Proteome of Escherichia coli K-12 cells adhered to a stiffer hyaluronic acid hydrogel [1-476 of 953]

GFP-expressing Escherichia coli K-12 cells were allowed to attach for 3 h to a crosslinked hyaluronic acid (HA) hydrogel with a stiffness of about 2 kPa. The attached cells were scraped off and their proteins were measured by label-free LC-MS/MS. HA gels are highly hydrated, and this stiffer gel supports more bacterial adhesion and biofilm than a softer one.

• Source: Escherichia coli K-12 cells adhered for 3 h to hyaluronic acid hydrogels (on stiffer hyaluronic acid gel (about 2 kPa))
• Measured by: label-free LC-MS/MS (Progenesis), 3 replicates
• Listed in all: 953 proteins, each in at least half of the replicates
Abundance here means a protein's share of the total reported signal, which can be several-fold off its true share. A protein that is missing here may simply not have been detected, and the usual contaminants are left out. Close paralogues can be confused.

symbol,abundance (%)
tnaA,9.4
tufA,8.9
gapA,3.7
ompA,2.9
eno,2.1
pgk,1.7
fusA,1.4
rpsA,1.4
tig,1.2
fbaA,1.2
groEL,1.1
dnaK,1
udp,1
oppA,0.99
ahpC,0.89
talB,0.83
tsf,0.82
atpD,0.81
gatZ/kbaZ,0.8
atpA,0.79
aceA,0.77
rplI,0.76
aceE,0.73
mdh,0.71
pykF,0.7
ompC/ompN,0.7
rplA,0.67
cysK,0.66
gnd,0.63
rplE,0.59
rplJ,0.57
rplD,0.56
aceF,0.56
rplC,0.56
rplF,0.55
pckA,0.55
crr,0.53
rpoA,0.51
dps,0.49
rpsD,0.49
tpiA,0.49
malE,0.48
purA,0.44
lpdA,0.43
rpsB,0.43
ansB,0.42
ptsI,0.42
gatY,0.41
acpP,0.4
glpK,0.39
rpsG,0.39
pykA,0.38
rplL,0.38
hns,0.37
sodB,0.37
wrbA,0.37
adhE,0.37
lacZ,0.37
rpsE,0.35
pnp,0.34
katG,0.33
rbsB,0.33
ackA,0.32
deoB,0.32
deoD,0.32
aldA,0.31
rpsC,0.31
aspA,0.29
pepD,0.29
icd,0.29
grcA,0.28
nusA,0.28
arcA,0.28
frdA,0.28
tktA,0.28
sucC,0.28
glyA,0.25
fkpA,0.24
tpx,0.24
pgi,0.23
ppa,0.23
fklB,0.23
tdcE,0.22
potD,0.22
iscS,0.2
rplM,0.2
lysU,0.19
glnA,0.19
aspC,0.19
gpmI,0.19
acrA,0.19
gpmA,0.18
fabB,0.18
mglB,0.18
rpsF,0.18
recA,0.18
serS,0.18
pta,0.17
dppA,0.17
proS,0.17
gcvT,0.17
htpG,0.17
bipA,0.17
tolC,0.16
pepB,0.16
rplK,0.16
ahpF,0.16
sodA,0.16
yqgE,0.16
lysS,0.16
gltA,0.15
yeaG,0.15
pal,0.15
adk,0.15
osmY,0.15
fabA,0.15
rpsJ,0.15
fabI,0.15
tcyJ,0.15
glyS,0.15
fabG,0.14
ompX,0.14
aceB,0.14
rplO,0.14
acnB,0.14
metG,0.14
atpF,0.14
asnS,0.13
hslU,0.13
gatA,0.13
nuoF,0.13
rho,0.13
guaA,0.13
manX,0.13
mreB,0.13
grpE,0.13
osmC,0.13
guaB,0.13
clpX,0.13
pheT,0.13
proX,0.13
frr,0.13
treC,0.13
groES,0.12
pfkA,0.12
aspS,0.12
accA,0.12
cdd,0.12
pgl,0.12
crp,0.12
hldD,0.12
bamA,0.12
deoC,0.12
ssb,0.12
kdsA,0.12
cspC,0.12
hybC,0.12
ydgA,0.11
clpB,0.11
gadB/gadA,0.11
rplS,0.11
pepN,0.11
degP,0.11
glmS,0.11
sucB,0.11
glnS,0.11
pyrG,0.11
ftsZ,0.1
dkgA,0.1
upp,0.1
rplU,0.1
fabD,0.1
slyD,0.1
acs,0.1
infB,0.099
frdB,0.099
zwf,0.098
skp,0.098
dapD,0.097
hupA,0.096
fbaB,0.096
fumB,0.095
gltX,0.094
ftnA,0.093
malP,0.092
nadE,0.09
ybaY,0.089
rpsH,0.088
talA,0.088
fadL,0.086
prs,0.086
ettA,0.086
flu,0.085
secB,0.085
nemA,0.085
sucD,0.084
pheS,0.084
thrS,0.082
lamB,0.082
asd,0.081
sspA,0.08
kbl,0.079
ydgH,0.079
artI,0.078
clpA,0.078
mlaC,0.078
eda,0.078
cnoX,0.077
efp,0.076
hflK,0.076
bfr,0.076
bamB,0.075
gatD,0.075
yajQ,0.075
atpG,0.074
tktB,0.074
rplX,0.074
alaS,0.073
glpQ,0.073
rpsI,0.072
glmM,0.072
rpsM,0.071
surA,0.071
fldA,0.07
cspA/cspG,0.069
accC,0.069
qorA,0.069
lon,0.069
gldA,0.068
ychF,0.068
yidC,0.068
nfsB,0.068
nuoC,0.067
glpD,0.067
ygeY,0.067
metK,0.066
metQ,0.065
prlC,0.064
acuI,0.064
pgm,0.063
speB,0.063
leuS,0.062
trpS,0.062
gyrB,0.062
glpA,0.061
ompF,0.061
minD,0.061
manA,0.061
bamC,0.061
dapA,0.06
dacA,0.06
dacC,0.06
infC,0.059
patD,0.059
speA,0.059
ompR,0.058
accB,0.057
yeaD,0.057
rfbB,0.056
katE,0.056
pspA,0.056
fabF,0.056
ygfZ,0.056
hisS,0.055
yncE,0.055
suhB,0.055
glf,0.055
greA,0.054
deoA,0.054
tsx,0.054
cspE,0.054
rplN,0.053
kbp,0.053
ybgI,0.053
nfuA,0.052
ybeZ,0.052
hscA,0.052
raiA,0.052
tolB,0.052
uspE,0.052
glk,0.052
osmE,0.051
proQ,0.051
nusG,0.051
ygeW,0.051
clpP,0.051
ppiB,0.051
ppc,0.051
rpsR,0.05
glnH,0.05
uspA,0.05
argT,0.05
sdhA,0.05
ileS,0.05
tyrS,0.05
fumA,0.049
ridA,0.049
ribE,0.049
hemL,0.049
sufS,0.049
slyB,0.048
gcvP,0.048
nuoG,0.048
rpiA,0.047
mdoG,0.047
secA,0.047
phoP,0.047
hslO,0.046
yebE,0.046
rplR,0.046
fabH,0.046
prfB,0.045
lpp,0.045
rfbA/rffH,0.044
dsbA,0.044
iscU,0.044
tdcF,0.044
eco,0.043
panC,0.043
yggE,0.043
rplY,0.043
add,0.042
maeB,0.042
ycfP,0.042
gabD,0.042
cysN,0.041
rplQ,0.041
hemX,0.041
murA,0.041
malM,0.041
bglA,0.041
dksA,0.041
cysP,0.041
nrdA,0.041
relA,0.041
yfbU,0.04
rhlB,0.04
lepA,0.04
mlaD,0.04
galU,0.04
pmbA,0.04
dmsA,0.039
yfgM,0.039
cpxR,0.039
yajG,0.039
ppiD,0.039
fabZ,0.039
panB,0.039
valS,0.039
serC,0.039
rplB,0.039
sseA,0.038
lacA,0.038
thrC,0.038
astC,0.038
aldB,0.037
yqjD,0.037
agp,0.037
yiaF,0.037
pepQ,0.037
pepT,0.036
ligA,0.036
gmhA,0.036
ilvA,0.036
ptsP,0.036
hflC,0.034
oppD/yejF,0.034
rpsP,0.034
cusC,0.034
rcsB,0.034
purB,0.033
yfiF,0.033
ydcS,0.032
accD,0.032
nanA,0.032
hldE,0.032
hupB,0.031
ybiS,0.031
bamD,0.031
dhaK,0.031
ispG,0.031
ybjP,0.031
oppF,0.03
galF,0.03
pstS,0.03
rpsK,0.03
pfkB,0.03
ydfG,0.03
maeA,0.03
bcp,0.029
luxS,0.029
ldhA,0.029
apt,0.029
yaeH,0.029
fruB,0.028
glgA,0.028
gor,0.028
yfcZ,0.028
uspF,0.028
yqhD,0.027
rplP,0.027
yeeN,0.027
yeiP,0.027
yceF,0.027
malK,0.027
dolP,0.026
ppnN,0.026
tdh,0.026
lolA,0.026
glyQ,0.026
ycdY,0.026
rnb,0.026
yrdA,0.025
trxA,0.025
gabT,0.025
lptD,0.025
rlmL,0.025
dcrB,0.024
nagB,0.024
mtnN,0.024
rpsO,0.024
rpoZ,0.024
cysS,0.024
rraA,0.024
ndk,0.023
grxB,0.023
atpH,0.023
slp,0.023
yhhX,0.023
ghrB,0.023
tyrB,0.023
gcvH,0.023
rluB,0.023
psd,0.023
lolB,0.022
yjjI,0.022
trpA,0.022
map,0.022
pepE,0.022
glmU,0.022
hisG,0.022
ndh,0.022
rpoB,0.022
rpsL,0.022
prc,0.022
ddlA,0.022
fadB,0.022
sbp,0.021
dnaJ,0.021
glaH,0.021
fimA,0.021
pepA,0.021
rraB,0.021
pepP,0.021
poxB,0.021
mtlD,0.021
purC,0.021
argS,0.021
ushA,0.02
cpdB,0.02
elbB,0.02
rpsT,0.02
lpxA,0.02
yhbS,0.02
yicC,0.02
degQ,0.02
rpoC,0.02
hpt,0.02
nusB,0.019
dut,0.019
yciO,0.019
aphA,0.019
deaD,0.019
selD,0.018
ftsH,0.018
hchA,0.018

Tryptophanase and EF-Tu dominate the list, followed by glycolytic enzymes, OmpA, chaperones and ribosomal proteins, a profile typical of E. coli. Uptake systems are also well represented, including the periplasmic oligopeptide-binding protein OppA, the maltose-binding protein MalE and the glucose PTS component Crr.